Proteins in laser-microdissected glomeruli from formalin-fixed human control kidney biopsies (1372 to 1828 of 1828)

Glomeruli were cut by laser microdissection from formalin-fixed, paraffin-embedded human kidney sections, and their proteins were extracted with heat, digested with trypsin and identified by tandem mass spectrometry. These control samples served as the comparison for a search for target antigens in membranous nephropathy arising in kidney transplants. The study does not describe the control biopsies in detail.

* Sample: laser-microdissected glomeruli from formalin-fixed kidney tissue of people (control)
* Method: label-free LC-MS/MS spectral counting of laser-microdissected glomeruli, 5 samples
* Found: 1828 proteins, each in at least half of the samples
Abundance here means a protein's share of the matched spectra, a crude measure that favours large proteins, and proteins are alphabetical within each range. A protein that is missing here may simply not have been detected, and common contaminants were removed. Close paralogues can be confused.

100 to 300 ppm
Gene,Description
AK4,"Adenylate kinase 4, mitochondrial"
BBOX1,Gamma-butyrobetaine dioxygenase
CD109,CD109 antigen
DTD1,D-aminoacyl-tRNA deacylase 1
EIF6,Eukaryotic translation initiation factor 6
FAHD1,"Oxaloacetate tautomerase FAHD1, mitochondrial"
GBP1/GBP2/GBP3,Guanylate-binding protein 1
GCN1,Stalled ribosome sensor GCN1
GPS1,COP9 signalosome complex subunit 1
HMGCL/HMGCLL1,"Hydroxymethylglutaryl-CoA lyase, mitochondrial"
HPD,4-hydroxyphenylpyruvate dioxygenase
LPA,Apolipoprotein(a)
NDUFB4,NADH dehydrogenase [ubiquinone] 1 beta subcomplex subunit 4
NECTIN2,Nectin-2
NUDT21,Cleavage and polyadenylation specificity factor subunit 5
SNRNP200,U5 small nuclear ribonucleoprotein 200 kDa helicase
SORBS1,Sorbin and SH3 domain-containing protein 1
TOLLIP,Toll-interacting protein
TOMM70,Mitochondrial import receptor subunit TOM70
UGT1A9/UGT1A1/UGT1A4/…,UDP-glucuronosyltransferase 1A9

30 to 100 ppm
Gene,Description
AASS,"Alpha-aminoadipic semialdehyde synthase, mitochondrial"
ABHD10,"Palmitoyl-protein thioesterase ABHD10, mitochondrial"
ACAD9,"Complex I assembly factor ACAD9, mitochondrial"
ACBD3,Golgi resident protein GCP60
ACOT9,"Acyl-coenzyme A thioesterase 9, mitochondrial"
ACTBL2,Beta-actin-like protein 2
ADH6,Alcohol dehydrogenase 6
ADPRS,ADP-ribosylhydrolase ARH3
AFDN,Afadin
AIMP2,Aminoacyl tRNA synthase complex-interacting multifunctional protein 2
AIP,AH receptor-interacting protein
ALDH16A1,Aldehyde dehydrogenase family 16 member A1
ALDH5A1,"Succinate-semialdehyde dehydrogenase, mitochondrial"
ALYREF,THO complex subunit 4
ANK2/AFG3L2,Ankyrin-2
ANP32B,Acidic leucine-rich nuclear phosphoprotein 32 family member B
ANP32E,Acidic leucine-rich nuclear phosphoprotein 32 family member E
ANXA3,Annexin A3
AP1M1,AP-1 complex subunit mu-1
AP2S1,AP-2 complex subunit sigma
APOC3,Apolipoprotein C-III
APOD,Apolipoprotein D
ARFIP1,Arfaptin-1
ARG1,Arginase-1
ARHGEF12,Rho guanine nucleotide exchange factor 12
ARHGEF16,Rho guanine nucleotide exchange factor 16
ARL1,ADP-ribosylation factor-like protein 1
ARPC5L,Actin-related protein 2/3 complex subunit 5-like protein
ASPH,Aspartyl/asparaginyl beta-hydroxylase
ATL1,Atlastin-1
ATOX1,Copper transport protein ATOX1
ATP5ME,"ATP synthase F(0) complex subunit e, mitochondrial"
ATP5PF,"ATP synthase peripheral stalk subunit F6, mitochondrial"
ATP6V0D1,V-type proton ATPase subunit d 1
ATP6V1D,V-type proton ATPase subunit D
ATP6V1F,V-type proton ATPase subunit F
AZU1,Azurocidin
BAG3,BAG family molecular chaperone regulator 3
BCLAF1,Bcl-2-associated transcription factor 1
BHMT2,S-methylmethionine--homocysteine S-methyltransferase BHMT2
BOLA2,BolA-like protein 2
BRK1,Protein BRICK1
BROX,BRO1 domain-containing protein BROX
BUB3,Mitotic checkpoint protein BUB3
BZW1,eIF5-mimic protein 2
C1orf198,Uncharacterized protein C1orf198
C4B,Complement C4-B
C8B,Complement component C8 beta chain
C8G,Complement component C8 gamma chain
CALB1/CALB2,Calbindin
CAPRIN1,Caprin-1
CARS1,"Cysteine--tRNA ligase, cytoplasmic"
CAV1,Caveolin-1
CD46,Membrane cofactor protein
CD47,Leukocyte surface antigen CD47
CD74,HLA class II histocompatibility antigen gamma chain
CD99,CD99 antigen
CDC42BPB,Serine/threonine-protein kinase MRCK beta
CDC42EP4,Cdc42 effector protein 4
CDH5,Cadherin-5
CDK14/CDK1/CDK4/…,Cyclin-dependent kinase 14
CDKN1B,Cyclin-dependent kinase inhibitor 1B
CDKN1C,Cyclin-dependent kinase inhibitor 1C
CERS2,Ceramide synthase 2
CFHR2,Complement factor H-related protein 2
CFHR5,Complement factor H-related protein 5
CHCHD2P9/CHCHD2,"Putative coiled-coil-helix-coiled-coil-helix domain-containing protein CHCHD2P9, mitochondrial"
CHMP3,Charged multivesicular body protein 3
CHMP4C/CHMP4B,Charged multivesicular body protein 4c
CISD1,CDGSH iron-sulfur domain-containing protein 1
CLINT1,Clathrin interactor 1
CLIP2,CAP-Gly domain-containing linker protein 2
CNP,"2',3'-cyclic-nucleotide 3'-phosphodiesterase"
CNRIP1,CB1 cannabinoid receptor-interacting protein 1
COL15A1,Collagen alpha-1(XV) chain
COL21A1,Collagen alpha-1(XXI) chain
COPE,Coatomer subunit epsilon
COPS5,COP9 signalosome complex subunit 5
CORO1A,Coronin-1A
CORO7,Coronin-7
COX6B1,Cytochrome c oxidase subunit 6B1
CPNE2,Copine-2
CPPED1,Serine/threonine-protein phosphatase CPPED1
CPQ,Carboxypeptidase Q
CRYM,Ketimine reductase mu-crystallin
CSDE1,Cold shock domain-containing protein E1
CSE1L,Exportin-2
CST1,Cystatin-SN
CST3,Cystatin-C
CTSA,Lysosomal protective protein
CTSZ,Cathepsin Z
CXADR,Coxsackievirus and adenovirus receptor
CYB5B,Cytochrome b5 type B
CZIB,CXXC motif containing zinc binding protein
DAAM2,Disheveled-associated activator of morphogenesis 2
DAD1,Dolichyl-diphosphooligosaccharide--protein glycosyltransferase subunit DAD1
DCTD,Deoxycytidylate deaminase
DCTN3,Dynactin subunit 3
DDRGK1,DDRGK domain-containing protein 1
DDX19A/DDX19B,ATP-dependent RNA helicase DDX19A
DEK,Protein DEK
DHRS4L1/DHRS4L2/DHRS4,Putative dehydrogenase/reductase SDR family member 4-like 1
DIABLO,Diablo IAP-binding mitochondrial protein
DNAJC11,DnaJ homolog subfamily C member 11
DNAJC8,DnaJ homolog subfamily C member 8
DOCK5,Dedicator of cytokinesis protein 5
DPP3,Dipeptidyl peptidase 3
DPY30,Protein dpy-30 homolog
DPYS,Dihydropyrimidinase
DTNB/DTNA,Dystrobrevin beta
DUT,"Deoxyuridine 5'-triphosphate nucleotidohydrolase, mitochondrial"
ECHDC3,"Enoyl-CoA hydratase domain-containing protein 3, mitochondrial"
ECI2,Enoyl-CoA delta isomerase 2
ECPAS,Proteasome adapter and scaffold protein ECM29
EDF1,Endothelial differentiation-related factor 1
EEF1E1,Eukaryotic translation elongation factor 1 epsilon-1
EFTUD2,116 kDa U5 small nuclear ribonucleoprotein component
EIF2S2,Eukaryotic translation initiation factor 2 subunit 2
EIF3G,Eukaryotic translation initiation factor 3 subunit G
EIF3J,Eukaryotic translation initiation factor 3 subunit J
EIF3K,Eukaryotic translation initiation factor 3 subunit K
EIF3L,Eukaryotic translation initiation factor 3 subunit L
EIF5,Eukaryotic translation initiation factor 5
ELAC2,Zinc phosphodiesterase ELAC protein 2
ELANE,Neutrophil elastase
ELMO1/ELMO2,Engulfment and cell motility protein 1
ELOC,Elongin-C
ENSA/ARPP19,Alpha-endosulfine
EPPK1,Epiplakin
EPS15L1,Epidermal growth factor receptor substrate 15-like 1
ERAP1,Endoplasmic reticulum aminopeptidase 1
ERGIC1,Endoplasmic reticulum-Golgi intermediate compartment protein 1
ERMP1,Endoplasmic reticulum metallopeptidase 1
ERO1B/ERO1A,ERO1-like protein beta
ETF1,Eukaryotic peptide chain release factor subunit 1
EWSR1,RNA-binding protein EWS
EXOC2,Exocyst complex component 2
EXOC4,Exocyst complex component 4
EXOC8,Exocyst complex component 8
F11/KLKB1,Coagulation factor XI
F13A1,Coagulation factor XIII A chain
F2,Prothrombin
FAM162A,Protein FAM162A
FAM98B,Protein FAM98B
FARSA,Phenylalanine--tRNA ligase alpha subunit
FASN,Fatty acid synthase
FBL,rRNA 2'-O-methyltransferase fibrillarin
FBLN5,Fibulin-5
FDPS,Farnesyl pyrophosphate synthase
FECH,"Ferrochelatase, mitochondrial"
FKBP9,Peptidyl-prolyl cis-trans isomerase FKBP9
FLT1,Vascular endothelial growth factor receptor 1
FMN2,Formin-2
FMNL3/FMNL2,Formin-like protein 3
FTO,Alpha-ketoglutarate-dependent dioxygenase FTO
FYN/YES1,Tyrosine-protein kinase Fyn
G3BP2,Ras GTPase-activating protein-binding protein 2
GAA,Lysosomal alpha-glucosidase
GDA,Guanine deaminase
GGACT,Gamma-glutamylaminecyclotransferase
GGCT,Gamma-glutamylcyclotransferase
GHITM,Growth hormone-inducible transmembrane protein
GIMAP1,GTPase IMAP family member 1
GIPC1,PDZ domain-containing protein GIPC1
GIT2/GIT1,ARF GTPase-activating protein GIT2
GJA5,Gap junction alpha-5 protein
GK/GK3,Glycerol kinase
GLRX3,Glutaredoxin-3
GM2A,Ganglioside GM2 activator
GNAI1,Guanine nucleotide-binding protein G(i) subunit alpha-1
GNG10,Guanine nucleotide-binding protein G(I)/G(S)/G(O) subunit gamma-10
GNG5B/GNG5,Guanine nucleotide-binding protein G(I)/G(S)/G(O) subunit gamma-5B
GNL1,Guanine nucleotide-binding protein-like 1
GOLPH3L/GOLPH3,Golgi phosphoprotein 3-like
GPC6,Glypican-6
GPD2,"Glycerol-3-phosphate dehydrogenase, mitochondrial"
GPRC5A,Retinoic acid-induced protein 3
H1-3,Histone H1.3
H2BC1,Histone H2B type 1-A
HAAO,"3-hydroxyanthranilate 3,4-dioxygenase"
HARS1/HARS2,"Histidine--tRNA ligase, cytoplasmic"
HDAC3/HDAC1/HDAC2,Histone deacetylase 3
HEBP2,Heme-binding protein 2
HGS,Hepatocyte growth factor-regulated tyrosine kinase substrate
HIP1,Huntingtin-interacting protein 1
HIP1R,Huntingtin-interacting protein 1-related protein
HLA-DPA1,"HLA class II histocompatibility antigen, DP alpha 1 chain"
HMGA1,High mobility group protein HMG-I/HMG-Y
HMGB2,High mobility group protein B2
HNMT,Histamine N-methyltransferase
HOOK3,Protein Hook homolog 3
HS1BP3,HCLS1-binding protein 3
HSD17B11,Estradiol 17-beta-dehydrogenase 11
HSD17B8,(3R)-3-hydroxyacyl-CoA dehydrogenase
HTRA1,Serine protease HTRA1
IAH1,Isoamyl acetate-hydrolyzing esterase 1 homolog
IARS2,"Isoleucine--tRNA ligase, mitochondrial"
IFI16,Gamma-interferon-inducible protein 16
IGFBP7,Insulin-like growth factor-binding protein 7
IGHV1-69D/IGHV1-3/IGHV1-69/…,Immunoglobulin heavy variable 1-69D
IGHV3-21/IGHV3-43/IGHV3-20/…,Immunoglobulin heavy variable 3-21
IGHV7-4-1,Immunoglobulin heavy variable 7-4-1
IGKV2-28/IGKV2D-24/IGKV2D-29/…,Immunoglobulin kappa variable 2-28
IGKV3D-15/IGKV3D-11/IGKV3-11,Immunoglobulin kappa variable 3D-15
IGLV1-44/IGLV1-47,Immunoglobulin lambda variable 1-44
IGLV3-12/IGLV3-9/IGLV3-21,Immunoglobulin lambda variable 3-12
INA,Alpha-internexin
IPO5,Importin-5
IPO7,Importin-7
ISG15,Ubiquitin-like protein ISG15
ISOC2,Isochorismatase domain-containing protein 2
ITGA5,Integrin alpha-5
L3HYPDH,Trans-3-hydroxy-L-proline dehydratase
LAMA2,Laminin subunit alpha-2
LAMTOR5,Ragulator complex protein LAMTOR5
LARS1,"Leucine--tRNA ligase, cytoplasmic"
LCN2,Neutrophil gelatinase-associated lipocalin
LCP1,Plastin-2
LMAN2,Vesicular integral-membrane protein VIP36
LONP1,"Lon protease homolog, mitochondrial"
LPCAT2,Lysophosphatidylcholine acyltransferase 2
LRRC59,Leucine-rich repeat-containing protein 59
LSM3,U6 snRNA-associated Sm-like protein LSm3
LUC7L/LUC7L2,Putative RNA-binding protein Luc7-like 1
LUC7L3,Luc7-like protein 3
LYPLAL1,Lysophospholipase-like protein 1
LZIC,Protein LZIC
MAP2,Microtubule-associated protein 2
MARCKSL1,MARCKS-related protein
MAT2A/MAT1A,S-adenosylmethionine synthase isoform type-2
MAVS,Mitochondrial antiviral-signaling protein
ME1,NADP-dependent malic enzyme
MFAP2,Microfibrillar-associated protein 2
MFGE8,Lactadherin
MGLL,Monoglyceride lipase
MOB1B/MOB1A,MOB kinase activator 1B
MPC2,Mitochondrial pyruvate carrier 2
MPDZ,Multiple PDZ domain protein
MRC2,C-type mannose receptor 2
MRPL12,Large ribosomal subunit protein bL12m
MSI2,RNA-binding protein Musashi homolog 2
MTCH2,Mitochondrial carrier homolog 2
MTSS2,Protein MTSS 2
MYL1/MYL3,"Myosin light chain 1/3, skeletal muscle isoform"
NAP1L1,Nucleosome assembly protein 1-like 1
NAXD,ATP-dependent (S)-NAD(P)H-hydrate dehydratase
NCK2/NCK1,Cytoplasmic protein NCK2
NDUFA12,NADH dehydrogenase [ubiquinone] 1 alpha subcomplex subunit 12
NDUFA13,NADH dehydrogenase [ubiquinone] 1 alpha subcomplex subunit 13
NDUFA4,Cytochrome c oxidase subunit NDUFA4
NDUFA5,NADH dehydrogenase [ubiquinone] 1 alpha subcomplex subunit 5
NDUFA6,NADH dehydrogenase [ubiquinone] 1 alpha subcomplex subunit 6
NDUFB11,"NADH dehydrogenase [ubiquinone] 1 beta subcomplex subunit 11, mitochondrial"
NDUFB8,"NADH dehydrogenase [ubiquinone] 1 beta subcomplex subunit 8, mitochondrial"
NDUFB9,NADH dehydrogenase [ubiquinone] 1 beta subcomplex subunit 9
NDUFS8,"NADH dehydrogenase [ubiquinone] iron-sulfur protein 8, mitochondrial"
NDUFV2,"NADH dehydrogenase [ubiquinone] flavoprotein 2, mitochondrial"
NIPSNAP1,Protein NipSnap homolog 1
NIPSNAP2,Protein NipSnap homolog 2
NIPSNAP3B/NIPSNAP3A,Protein NipSnap homolog 3B
NME3,Nucleoside diphosphate kinase 3
NMT2/NMT1,Glycylpeptide N-tetradecanoyltransferase 2
NOVA2,RNA-binding protein Nova-2
NRGN,Neurogranin
NSF,Vesicle-fusing ATPase
NUCKS1,Nuclear ubiquitous casein and cyclin-dependent kinase substrate 1
OCIAD1,OCIA domain-containing protein 1
OPTN,Optineurin
OXCT1,"Succinyl-CoA:3-ketoacid coenzyme A transferase 1, mitochondrial"
PABPN1,Polyadenylate-binding protein 2
PACSIN2,Protein kinase C and casein kinase substrate in neurons protein 2
PAH,Phenylalanine-4-hydroxylase
PAICS,Bifunctional phosphoribosylaminoimidazole carboxylase/phosphoribosylaminoimidazole succinocarboxamide synthetase
PALM,Paralemmin-1
PAPSS1,Bifunctional 3'-phosphoadenosine 5'-phosphosulfate synthase 1
PCK1,"Phosphoenolpyruvate carboxykinase, cytosolic [GTP]"
PCYT1A/PCYT1B,Choline-phosphate cytidylyltransferase A
PCYT2,Ethanolamine-phosphate cytidylyltransferase
PDAP1,28 kDa heat- and acid-stable phosphoprotein
PDCD10,Programmed cell death protein 10
PDCD5,Programmed cell death protein 5
PDE4DIP,Myomegalin
PFDN1,Prefoldin subunit 1
PFDN5,Prefoldin subunit 5
PFN2,Profilin-2
PIGR,Polymeric immunoglobulin receptor
PIN1,Peptidyl-prolyl cis-trans isomerase NIMA-interacting 1
PIR,Pirin
PITPNB,Phosphatidylinositol transfer protein beta isoform
PKLR,Pyruvate kinase PKLR
PKP1,Plakophilin-1
PLAA,Phospholipase A-2-activating protein
PLD3,5'-3' exonuclease PLD3
PLPBP,Pyridoxal phosphate homeostasis protein
PNN,Pinin
PNPLA6,Patatin-like phospholipase domain-containing protein 6
PPP1R12C,Protein phosphatase 1 regulatory subunit 12C
PRAF2,PRA1 family protein 2
PRELP,Prolargin
PREP,Prolyl endopeptidase
PRH1,Salivary acidic proline-rich phosphoprotein 1/2
PRKAA1,5'-AMP-activated protein kinase catalytic subunit alpha-1
PRKRA,Interferon-inducible double-stranded RNA-dependent protein kinase activator A
PRPSAP2/PRPSAP1,Phosphoribosyl pyrophosphate synthase-associated protein 2
PRTN3,Myeloblastin
PSMB5,Proteasome subunit beta type-5
PSMB6,Proteasome subunit beta type-6
PSMD14,26S proteasome non-ATPase regulatory subunit 14
PSMD9,26S proteasome non-ATPase regulatory subunit 9
PSMF1,Proteasome inhibitor PI31 subunit
PTGDS,Prostaglandin-H2 D-isomerase
PTGES2,Prostaglandin E synthase 2
PTK2/PTK2B,Focal adhesion kinase 1
PTPN11,Tyrosine-protein phosphatase non-receptor type 11
PTPN23,Tyrosine-protein phosphatase non-receptor type 23
PTRHD1,Putative peptidyl-tRNA hydrolase PTRHD1
PUF60,Poly(U)-binding-splicing factor PUF60
PURB,Transcriptional regulator protein Pur-beta
PVR,Poliovirus receptor
RAB13,Ras-related protein Rab-13
RAB8B,Ras-related protein Rab-8B
RAPGEF3,Rap guanine nucleotide exchange factor 3
RARRES2,Retinoic acid receptor responder protein 2
RASSF8,Ras association domain-containing protein 8
RBP5,Retinol-binding protein 5
RCN1,Reticulocalbin-1
RCN2,Reticulocalbin-2
RDH14,Retinol dehydrogenase 14
RECQL,ATP-dependent DNA helicase Q1
RFTN1,Raftlin
RHOC,Rho-related GTP-binding protein RhoC
RHOG,Rho-related GTP-binding protein RhoG
ROCK2,Rho-associated protein kinase 2
RPL29,Large ribosomal subunit protein eL29
RPL35,Large ribosomal subunit protein uL29
RPL36A/RPL36AL,Large ribosomal subunit protein eL42
RPL37A,Large ribosomal subunit protein eL43
RPL38,Large ribosomal subunit protein eL38
RRAS2,Ras-related protein R-Ras2
RTCA,RNA 3'-terminal phosphate cyclase
S100P,Protein S100-P
SAA1,Serum amyloid A-1 protein
SACM1L,Phosphatidylinositol-3-phosphatase SAC1
SAFB2/SAFB,Scaffold attachment factor B2
SCAMP1,Secretory carrier-associated membrane protein 1
SCAMP2,Secretory carrier-associated membrane protein 2
SCP2,Sterol carrier protein 2
SCRN1,Secernin-1
SEC61A1/SEC61A2,Protein transport protein Sec61 subunit alpha isoform 1
SERPINA5,Plasma serine protease inhibitor
SF3A1,Splicing factor 3A subunit 1
SFXN1,Sideroflexin-1
SH3GL1/SH3GL2,Endophilin-A2
SHANK3,SH3 and multiple ankyrin repeat domains protein 3
SHMT2,"Serine hydroxymethyltransferase, mitochondrial"
SIRPB1/SIRPA/SIRPG,Signal-regulatory protein beta-1
SKP1,S-phase kinase-associated protein 1
SLC25A12,"Electrogenic aspartate/glutamate antiporter SLC25A12, mitochondrial"
SLC25A24,Mitochondrial adenyl nucleotide antiporter SLC25A24
SLC29A1,Equilibrative nucleoside transporter 1
SLC2A1,"Solute carrier family 2, facilitated glucose transporter member 1"
SLC3A2,Amino acid transporter heavy chain SLC3A2
SMAP,Small acidic protein
SMCO3,Single-pass membrane and coiled-coil domain-containing protein 3
SNAP23,Synaptosomal-associated protein 23
SNAPIN,SNARE-associated protein Snapin
SNRPA,U1 small nuclear ribonucleoprotein A
SNRPA1,U2 small nuclear ribonucleoprotein A'
SNRPD1,Small nuclear ribonucleoprotein Sm D1
SNRPD3,Small nuclear ribonucleoprotein Sm D3
SNRPE,Small nuclear ribonucleoprotein E
SNRPF,Small nuclear ribonucleoprotein F
SNTB1,Beta-1-syntrophin
SNX27,Sorting nexin-27
SNX4,Sorting nexin-4
SNX9,Sorting nexin-9
SPP2,Secreted phosphoprotein 24
SPTBN4,"Spectrin beta chain, non-erythrocytic 4"
SRRM1,Serine/arginine repetitive matrix protein 1
SRSF2/SRSF8,Serine/arginine-rich splicing factor 2
SRSF9,Serine/arginine-rich splicing factor 9
SSR1,Translocon-associated protein subunit alpha
STAM2/STAM,Signal transducing adapter molecule 2
STT3B,Dolichyl-diphosphooligosaccharide--protein glycosyltransferase subunit STT3B
STX4,Syntaxin-4
STXBP1,Syntaxin-binding protein 1
SUGT1,Protein SGT1 homolog
SUMO3/SUMO2/SUMO4,Small ubiquitin-related modifier 3
SYNE2,Nesprin-2
SYNGR2,Synaptogyrin-2
SYPL1,Synaptophysin-like protein 1
TARS1,"Threonine--tRNA ligase 1, cytoplasmic"
TAX1BP3,Tax1-binding protein 3
TBCEL,Tubulin-specific chaperone cofactor E-like protein
TCEAL5/TCEAL6/TCEAL3,Transcription elongation factor A protein-like 5
THEM6,Protein THEM6
THY1,Thy-1 membrane glycoprotein
TINAG,Tubulointerstitial nephritis antigen
TM9SF2,Transmembrane 9 superfamily member 2
TM9SF3,Transmembrane 9 superfamily member 3
TMED9,Transmembrane emp24 domain-containing protein 9
TMEM205,Transmembrane protein 205
TMEM245,Transmembrane protein 245
TMX1,Thioredoxin-related transmembrane protein 1
TMX4,Thioredoxin-related transmembrane protein 4
TPR,Nucleoprotein TPR
TRAP1,"Heat shock protein 75 kDa, mitochondrial"
TRAPPC3,Trafficking protein particle complex subunit 3
TSC22D2/TSC22D1/TSC22D3/…,TSC22 domain family protein 2
TSN,Translin
TSPAN9,Tetraspanin-9
TSTD1,Thiosulfate:glutathione sulfurtransferase
TXNDC12,Thioredoxin domain-containing protein 12
TYMP,Thymidine phosphorylase
UACA,Uveal autoantigen with coiled-coil domains and ankyrin repeats
UBAP2L,Ubiquitin-associated protein 2-like
UBE2I,SUMO-conjugating enzyme UBC9
UBE2K,Ubiquitin-conjugating enzyme E2 K
UBR4,E3 ubiquitin-protein ligase UBR4
UFM1,Ubiquitin-fold modifier 1
UNC45A,Protein unc-45 homolog A
UPF1,Regulator of nonsense transcripts 1
UQCRHL/UQCRH,"Cytochrome b-c1 complex subunit 6-like, mitochondrial"
UROD,Uroporphyrinogen decarboxylase
USP7,Ubiquitin carboxyl-terminal hydrolase 7
VDAC3,Non-selective voltage-gated ion channel VDAC3
VPS26B,Vacuolar protein sorting-associated protein 26B
VPS45,Vacuolar protein sorting-associated protein 45
VTI1A,Vesicle transport through interaction with t-SNAREs homolog 1A
WASHC2A/WASHC2C,WASH complex subunit 2A
WASHC4,WASH complex subunit 4
WFS1,Wolframin
XPNPEP1,Xaa-Pro aminopeptidase 1
YAP1,Transcriptional coactivator YAP1
YBX1,Y-box-binding protein 1
ZC3HAV1,Zinc finger CCCH-type antiviral protein 1
ZNF207,BUB3-interacting and GLEBS motif-containing protein ZNF207